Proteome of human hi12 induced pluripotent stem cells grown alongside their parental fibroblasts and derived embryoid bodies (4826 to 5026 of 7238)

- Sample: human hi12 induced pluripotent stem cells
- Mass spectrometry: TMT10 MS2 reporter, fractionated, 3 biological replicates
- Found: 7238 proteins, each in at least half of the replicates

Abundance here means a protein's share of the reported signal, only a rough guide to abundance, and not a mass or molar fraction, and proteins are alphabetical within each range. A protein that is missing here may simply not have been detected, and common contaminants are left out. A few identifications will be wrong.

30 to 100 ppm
- AAGAB
- ABHD6
- ABRAXAS2
- ACBD6
- ACSS3
- ACTR1B
- ACYP1
- ADPGK
- AFM
- AK5
- ALG9
- APAF1
- APOO
- ARB2A
- ARHGAP10
- ARL1
- ARL5B/ARL5A
- BAG1
- BCLAF3
- BICC1
- BICRA
- BLOC1S1
- BRCC3
- BRK1
- C2orf69
- C6orf89
- CCDC117
- CCDC186
- CCDC77
- CCPG1
- CDH11
- CDH2
- CDH3
- CDK17
- CDK2
- CDK4
- CDR2
- CEBPG
- CFAP20
- CFAP36
- CHDH
- CISD1
- CIZ1
- CLGN
- COG8
- COMMD10
- COMMD9
- COX5A
- CRYBG3
- DAD1
- DCUN1D4
- DHX35
- DOCK11
- DOCK4
- DYNLL2
- ELOVL5
- EMC7
- EML2
- ENOSF1
- EOGT
- EPM2AIP1
- EPN2
- ERAL1
- EVI5
- FAM83G
- FBLL1
- FBXL20
- FBXO11
- FBXO5
- FERMT1
- FRA10AC1
- GALNS
- GALNT3
- GCA
- GIPC1
- GSDMD
- GSTM3
- HDAC6
- HDHD2
- HERC1
- IAH1
- IBA57
- IFT172
- ING1
- ITGA2
- KCT2
- KIAA2013
- KIF13B
- KRIT1
- LAMTOR2
- LDB1
- LMF2
- LRATD2
- LRRC1
- LRRC45
- LSM3
- MAP1LC3B/MAP1LC3B2
- MBLAC2
- MEN1
- MICOS10
- MIEN1
- MLLT10
- MMP2
- MRPL10
- MRPL22
- MRPL27
- MRPL40
- MT-CO2
- NAGLU
- NBR1
- NDUFA7
- NDUFB1
- NFATC4
- NFKB1
- NOVA2
- NPM3
- NR2C2AP
- OSGEP
- PAFAH1B2
- PAXX
- PCCB
- PET100
- PHAF1
- PHLDA1
- PIK3R2
- PIP4P1
- PIP5K1A
- PIPSL
- PLEKHG4B
- PLXDC2
- POLE3
- POMK
- POTEE/POTEF/POTEI/…
- PPP1R37
- PPP2R3A
- PSMG4
- PTGR2
- QTRT1
- RABL3
- RANBP10
- RAPGEF1
- RASGRP2
- RBX1
- RCC1L
- RCOR1
- REL
- RNASEH1
- RPA3
- RPAP1
- RPP25
- RRAGC
- RUSF1
- SARM1
- SDK2
- SELENOS
- SEMA5A
- SEMA7A
- SERINC1
- SGSH
- SH2D4A
- SHF
- SLC16A10
- SLC33A1
- SLC44A1
- SLC5A6
- SNAPIN
- SNX33
- SOX3
- SS18
- SSR1
- SSU72
- STK11
- SUN2
- TAMM41
- THOC6
- THUMPD2
- TIAM2
- TMEM131
- TNFRSF10B
- TOR1A
- TRAPPC5
- TRMT61A
- TTC28
- TTI2
- TUBA1B
- TWF1
- UNC5B
- UNG
- UXS1
- VMA12
- VPS26B
- VPS26C
- VPS28
- VPS39
- WDR45
- ZDHHC20
- ZFAND1
- ZKSCAN1
- ZNF608
- ZNF616
- ZNF655